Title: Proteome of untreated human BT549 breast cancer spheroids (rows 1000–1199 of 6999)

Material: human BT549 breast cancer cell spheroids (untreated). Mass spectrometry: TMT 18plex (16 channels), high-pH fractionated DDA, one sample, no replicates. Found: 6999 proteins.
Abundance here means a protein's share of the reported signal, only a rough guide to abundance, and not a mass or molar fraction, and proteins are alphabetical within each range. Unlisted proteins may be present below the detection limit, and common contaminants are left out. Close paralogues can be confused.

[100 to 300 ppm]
{"gene_name": "ACSL1", "name": "Long-chain-fatty-acid--CoA ligase 1"}
{"gene_name": "AK1", "name": "Adenylate kinase isoenzyme 1"}
{"gene_name": "AK4", "name": "Adenylate kinase 4, mitochondrial"}
{"gene_name": "AMPD2", "name": "AMP deaminase 2"}
{"gene_name": "ANLN", "name": "Anillin"}
{"gene_name": "AP1G1", "name": "AP-1 complex subunit gamma-1"}
{"gene_name": "APLP2", "name": "Amyloid beta precursor like protein 2"}
{"gene_name": "AQR", "name": "RNA helicase aquarius"}
{"gene_name": "ARF5", "name": "ADP-ribosylation factor 5"}
{"gene_name": "ARHGEF1", "name": "Rho guanine nucleotide exchange factor 1"}
{"gene_name": "ARL6IP5", "name": "PRA1 family protein 3"}
{"gene_name": "ARMC9", "name": "LisH domain-containing protein ARMC9"}
{"gene_name": "ASCC3", "name": "Activating signal cointegrator 1 complex subunit 3"}
{"gene_name": "ATP13A1", "name": "Endoplasmic reticulum transmembrane helix translocase"}
{"gene_name": "ATP5IF1", "name": "ATPase inhibitor, mitochondrial"}
{"gene_name": "ATP5PB", "name": "ATP synthase peripheral stalk subunit b, mitochondrial"}
{"gene_name": "ATP5PD", "name": "ATP synthase peripheral stalk subunit d, mitochondrial"}
{"gene_name": "CAPZA1", "name": "F-actin-capping protein subunit alpha-1"}
{"gene_name": "CHMP1B", "name": "Charged multivesicular body protein 1b"}
{"gene_name": "CHMP2A", "name": "Charged multivesicular body protein 2a"}
{"gene_name": "CHORDC1", "name": "Cysteine and histidine-rich domain-containing protein 1"}
{"gene_name": "CISD1", "name": "CDGSH iron-sulfur domain-containing protein 1"}
{"gene_name": "CLIC1", "name": "Chloride intracellular channel protein 1"}
{"gene_name": "CLIC4", "name": "Chloride intracellular channel protein 4"}
{"gene_name": "CNDP2", "name": "Cytosolic non-specific dipeptidase"}
{"gene_name": "COX5B", "name": "Cytochrome c oxidase subunit 5B, mitochondrial"}
{"gene_name": "CPSF7", "name": "Cleavage and polyadenylation specificity factor subunit 7"}
{"gene_name": "CPT2", "name": "Carnitine O-palmitoyltransferase 2, mitochondrial"}
{"gene_name": "CSTF3", "name": "Cleavage stimulation factor subunit 3"}
{"gene_name": "DBT", "name": "Lipoamide acyltransferase component of branched-chain alpha-keto acid dehydrogenase complex, mitochondrial"}
{"gene_name": "DDX19A", "name": "ATP-dependent RNA helicase DDX19A"}
{"gene_name": "DDX6", "name": "Probable ATP-dependent RNA helicase DDX6"}
{"gene_name": "DHCR7", "name": "7-dehydrocholesterol reductase"}
{"gene_name": "DHX30", "name": "ATP-dependent RNA helicase DHX30"}
{"gene_name": "DIS3", "name": "Exosome complex exonuclease RRP44"}
{"gene_name": "DNAJA2", "name": "DnaJ homolog subfamily A member 2"}
{"gene_name": "DOCK11", "name": "Dedicator of cytokinesis protein 11"}
{"gene_name": "DTYMK", "name": "Thymidylate kinase"}
{"gene_name": "DYNC1I2", "name": "Cytoplasmic dynein 1 intermediate chain 2"}
{"gene_name": "EDC4", "name": "Enhancer of mRNA-decapping protein 4"}
{"gene_name": "EFHD2", "name": "EF-hand domain-containing protein D2"}
{"gene_name": "EIF1AX", "name": "Eukaryotic translation initiation factor 1A, X-chromosomal"}
{"gene_name": "EIF2A", "name": "Eukaryotic translation initiation factor 2A"}
{"gene_name": "EIF3D", "name": "Eukaryotic translation initiation factor 3 subunit D"}
{"gene_name": "EIF3J", "name": "Eukaryotic translation initiation factor 3 subunit J"}
{"gene_name": "EPPK1", "name": "Epiplakin"}
{"gene_name": "ERLIN1", "name": "Erlin-1"}
{"gene_name": "ERP44", "name": "Endoplasmic reticulum resident protein 44"}
{"gene_name": "EXOSC10", "name": "Exosome complex component 10"}
{"gene_name": "FBLN2", "name": "Fibulin-2"}
{"gene_name": "FKBP15", "name": "FK506-binding protein 15"}
{"gene_name": "FKBP3", "name": "Peptidyl-prolyl cis-trans isomerase FKBP3"}
{"gene_name": "FLOT2", "name": "Flotillin-2"}
{"gene_name": "FUBP3", "name": "Far upstream element-binding protein 3"}
{"gene_name": "FUS", "name": "RNA-binding protein FUS"}
{"gene_name": "FXR1", "name": "RNA-binding protein FXR1"}
{"gene_name": "G3BP1", "name": "Ras GTPase-activating protein-binding protein 1"}
{"gene_name": "GABARAPL2", "name": "Gamma-aminobutyric acid receptor-associated protein-like 2"}
{"gene_name": "GAR1", "name": "H/ACA ribonucleoprotein complex subunit 1"}
{"gene_name": "GBF1", "name": "Golgi-specific brefeldin A-resistance guanine nucleotide exchange factor 1"}
{"gene_name": "GBP1", "name": "Guanylate-binding protein 1"}
{"gene_name": "GDI1", "name": "Rab GDP dissociation inhibitor alpha"}
{"gene_name": "GEMIN5", "name": "Gem-associated protein 5"}
{"gene_name": "GET3", "name": "ATPase GET3"}
{"gene_name": "GNA11", "name": "Guanine nucleotide-binding protein subunit alpha-11"}
{"gene_name": "GNA13", "name": "Guanine nucleotide-binding protein subunit alpha-13"}
{"gene_name": "GNL1", "name": "Guanine nucleotide-binding protein-like 1"}
{"gene_name": "GNPDA1", "name": "Glucosamine-6-phosphate deaminase 1"}
{"gene_name": "GOPC", "name": "Golgi-associated PDZ and coiled-coil motif-containing protein"}
{"gene_name": "GOT1", "name": "Aspartate aminotransferase, cytoplasmic"}
{"gene_name": "GRB2", "name": "Growth factor receptor-bound protein 2"}
{"gene_name": "HMGB2", "name": "High mobility group protein B2"}
{"gene_name": "HMGCL", "name": "Hydroxymethylglutaryl-CoA lyase, mitochondrial"}
{"gene_name": "HSPA4L", "name": "Heat shock 70 kDa protein 4L"}
{"gene_name": "ICAM1", "name": "Intercellular adhesion molecule 1"}
{"gene_name": "IDH3A", "name": "Isocitrate dehydrogenase [NAD] subunit alpha, mitochondrial"}
{"gene_name": "IGF2BP2", "name": "Insulin-like growth factor 2 mRNA-binding protein 2"}
{"gene_name": "IK", "name": "Protein Red"}
{"gene_name": "IKBIP", "name": "Inhibitor of nuclear factor kappa-B kinase-interacting protein"}
{"gene_name": "IKBKG", "name": "NF-kappa-B essential modulator"}
{"gene_name": "INF2", "name": "Inverted formin-2"}
{"gene_name": "KDM3B", "name": "Lysine-specific demethylase 3B"}
{"gene_name": "KIF11", "name": "Kinesin-like protein KIF11"}
{"gene_name": "LARP7", "name": "La-related protein 7"}
{"gene_name": "LBR", "name": "Delta(14)-sterol reductase LBR"}
{"gene_name": "LETM1", "name": "Mitochondrial proton/calcium exchanger protein"}
{"gene_name": "M6PR", "name": "Cation-dependent mannose-6-phosphate receptor"}
{"gene_name": "MAPK1", "name": "Mitogen-activated protein kinase 1"}
{"gene_name": "MAPRE2", "name": "Microtubule-associated protein RP/EB family member 2"}
{"gene_name": "MMP14", "name": "Matrix metalloproteinase-14"}
{"gene_name": "MOV10", "name": "Helicase MOV-10"}
{"gene_name": "MRPS26", "name": "Small ribosomal subunit protein mS26"}
{"gene_name": "MRPS27", "name": "Small ribosomal subunit protein mS27"}
{"gene_name": "NAGK", "name": "N-acetyl-D-glucosamine kinase"}
{"gene_name": "NANS", "name": "N-acetylneuraminate-9-phosphate synthase"}
{"gene_name": "NAP1L1", "name": "Nucleosome assembly protein 1-like 1"}
{"gene_name": "NAT10", "name": "RNA cytidine acetyltransferase"}
{"gene_name": "NCAPD2", "name": "Condensin complex subunit 1"}
{"gene_name": "NDUFA9", "name": "NADH dehydrogenase [ubiquinone] 1 alpha subcomplex subunit 9, mitochondrial"}
{"gene_name": "NDUFB6", "name": "NADH dehydrogenase [ubiquinone] 1 beta subcomplex subunit 6"}
{"gene_name": "NIPSNAP1", "name": "Protein NipSnap homolog 1"}
{"gene_name": "NMT1", "name": "Glycylpeptide N-tetradecanoyltransferase 1"}
{"gene_name": "NRDC", "name": "Nardilysin"}
{"gene_name": "NUDT21", "name": "Cleavage and polyadenylation specificity factor subunit 5"}
{"gene_name": "NUP214", "name": "Nuclear pore complex protein Nup214"}
{"gene_name": "OAS3", "name": "2'-5'-oligoadenylate synthase 3"}
{"gene_name": "OS9", "name": "Protein OS-9"}
{"gene_name": "PACSIN2", "name": "Protein kinase C and casein kinase substrate in neurons protein 2"}
{"gene_name": "PAFAH1B3", "name": "Platelet-activating factor acetylhydrolase IB subunit alpha1"}
{"gene_name": "PCNP", "name": "PEST proteolytic signal-containing nuclear protein"}
{"gene_name": "PDCD11", "name": "Protein RRP5 homolog"}
{"gene_name": "PDHB", "name": "Pyruvate dehydrogenase E1 component subunit beta, mitochondrial"}
{"gene_name": "PDXK", "name": "Pyridoxal kinase"}
{"gene_name": "PEBP1", "name": "Phosphatidylethanolamine-binding protein 1"}
{"gene_name": "PMPCA", "name": "Mitochondrial-processing peptidase subunit alpha"}
{"gene_name": "PPFIBP1", "name": "Liprin-beta-1"}
{"gene_name": "PRAF2", "name": "PRA1 family protein 2"}
{"gene_name": "PRKAR2A", "name": "cAMP-dependent protein kinase type II-alpha regulatory subunit"}
{"gene_name": "PRPF3", "name": "U4/U6 small nuclear ribonucleoprotein Prp3"}
{"gene_name": "PSMA3", "name": "Proteasome subunit alpha type-3"}
{"gene_name": "PSMC5", "name": "26S proteasome regulatory subunit 8"}
{"gene_name": "PTGES3", "name": "Prostaglandin E synthase 3"}
{"gene_name": "PTK2", "name": "Focal adhesion kinase 1"}
{"gene_name": "PTMS", "name": "Parathymosin"}
{"gene_name": "PTPN23", "name": "Tyrosine-protein phosphatase non-receptor type 23"}
{"gene_name": "RAB10", "name": "Ras-related protein Rab-10"}
{"gene_name": "RAB13", "name": "Ras-related protein Rab-13"}
{"gene_name": "RAP1B", "name": "Ras-related protein Rap-1b"}
{"gene_name": "RBM10", "name": "RNA-binding protein 10"}
{"gene_name": "RCN1", "name": "Reticulocalbin-1"}
{"gene_name": "RHEB", "name": "GTP-binding protein Rheb"}
{"gene_name": "RIPK1", "name": "Receptor-interacting serine/threonine-protein kinase 1"}
{"gene_name": "RNF213", "name": "E3 ubiquitin-protein ligase RNF213"}
{"gene_name": "RNPEP", "name": "Aminopeptidase B"}
{"gene_name": "ROCK1", "name": "Rho-associated protein kinase 1"}
{"gene_name": "ROCK2", "name": "Rho-associated protein kinase 2"}
{"gene_name": "RP2", "name": "Protein XRP2"}
{"gene_name": "RPL27A", "name": "Large ribosomal subunit protein uL15"}
{"gene_name": "RPL35", "name": "Large ribosomal subunit protein uL29"}
{"gene_name": "RPL36", "name": "Large ribosomal subunit protein eL36"}
{"gene_name": "RPL37", "name": "Large ribosomal subunit protein eL37"}
{"gene_name": "RPL37A", "name": "Large ribosomal subunit protein eL43"}
{"gene_name": "RPLP2", "name": "Large ribosomal subunit protein P2"}
{"gene_name": "RPS15", "name": "Small ribosomal subunit protein uS19"}
{"gene_name": "RPS7", "name": "Small ribosomal subunit protein eS7"}
{"gene_name": "RRP12", "name": "RRP12-like protein"}
{"gene_name": "RRP9", "name": "U3 small nucleolar RNA-interacting protein 2"}
{"gene_name": "SAMHD1", "name": "Deoxynucleoside triphosphate triphosphohydrolase SAMHD1"}
{"gene_name": "SART1", "name": "U4/U6.U5 tri-snRNP-associated protein 1"}
{"gene_name": "SCFD1", "name": "Sec1 family domain-containing protein 1"}
{"gene_name": "SDF2", "name": "Stromal cell-derived factor 2"}
{"gene_name": "SEC13", "name": "Protein SEC13 homolog"}
{"gene_name": "SEC16A", "name": "Protein transport protein Sec16A"}
{"gene_name": "SF3A3", "name": "Splicing factor 3A subunit 3"}
{"gene_name": "SH3GL1", "name": "Endophilin-A2"}
{"gene_name": "SH3KBP1", "name": "SH3 domain-containing kinase-binding protein 1"}
{"gene_name": "SIGMAR1", "name": "Sigma non-opioid intracellular receptor 1"}
{"gene_name": "SKIC3", "name": "Superkiller complex protein 3"}
{"gene_name": "SLC16A1", "name": "Monocarboxylate transporter 1"}
{"gene_name": "SLC38A2", "name": "Sodium-coupled neutral amino acid symporter 2"}
{"gene_name": "SMARCA1", "name": "SWI/SNF-related matrix-associated actin-dependent regulator of chromatin subfamily A member 1"}
{"gene_name": "SMARCA4", "name": "SWI/SNF-related matrix-associated actin-dependent regulator of chromatin subfamily A member 4"}
{"gene_name": "SNRPG", "name": "Small nuclear ribonucleoprotein G"}
{"gene_name": "SNTB2", "name": "Beta-2-syntrophin"}
{"gene_name": "SNW1", "name": "SNW domain-containing protein 1"}
{"gene_name": "SNX5", "name": "Sorting nexin-5"}
{"gene_name": "SPCS2", "name": "Signal peptidase complex subunit 2"}
{"gene_name": "SRI", "name": "Sorcin"}
{"gene_name": "SRP54", "name": "Signal recognition particle subunit SRP54"}
{"gene_name": "SSR3", "name": "Translocon-associated protein subunit gamma"}
{"gene_name": "SSRP1", "name": "FACT complex subunit SSRP1"}
{"gene_name": "STAG2", "name": "Cohesin subunit SA-2"}
{"gene_name": "STAU1", "name": "Double-stranded RNA-binding protein Staufen homolog 1"}
{"gene_name": "SUPT5H", "name": "Transcription elongation factor SPT5"}
{"gene_name": "SYMPK", "name": "Symplekin"}
{"gene_name": "TBL1XR1", "name": "F-box-like/WD repeat-containing protein TBL1XR1"}
{"gene_name": "TFG", "name": "Protein TFG"}
{"gene_name": "THBS1", "name": "Thrombospondin-1"}
{"gene_name": "TIPRL", "name": "TIP41-like protein"}
{"gene_name": "TJP1", "name": "Tight junction protein 1"}
{"gene_name": "TM9SF2", "name": "Transmembrane 9 superfamily member 2"}
{"gene_name": "TMPO", "name": "Lamina-associated polypeptide 2, isoform alpha"}
{"gene_name": "TOR1AIP1", "name": "Torsin-1A-interacting protein 1"}
{"gene_name": "TTC1", "name": "Tetratricopeptide repeat protein 1"}
{"gene_name": "TUBB", "name": "Tubulin beta chain"}
{"gene_name": "TUBB6", "name": "Tubulin beta-6 chain"}
{"gene_name": "TWF1", "name": "Twinfilin-1"}
{"gene_name": "TWF2", "name": "Twinfilin-2"}
{"gene_name": "UAP1L1", "name": "UDP-N-acetylhexosamine pyrophosphorylase-like protein 1"}
{"gene_name": "UBE2N", "name": "Ubiquitin-conjugating enzyme E2 N"}
{"gene_name": "UBE4B", "name": "Ubiquitin conjugation factor E4 B"}
{"gene_name": "UNC45A", "name": "Protein unc-45 homolog A"}
{"gene_name": "UQCRQ", "name": "Cytochrome b-c1 complex subunit 8"}
{"gene_name": "USP24", "name": "Ubiquitin carboxyl-terminal hydrolase 24"}
{"gene_name": "VBP1", "name": "Prefoldin subunit 3"}
{"gene_name": "VCPIP1", "name": "Deubiquitinating protein VCPIP1"}
{"gene_name": "VPS29", "name": "Vacuolar protein sorting-associated protein 29"}
{"gene_name": "XPC", "name": "DNA repair protein complementing XP-C cells"}
{"gene_name": "YKT6", "name": "Synaptobrevin homolog YKT6"}
{"gene_name": "ZMPSTE24", "name": "CAAX prenyl protease 1 homolog"}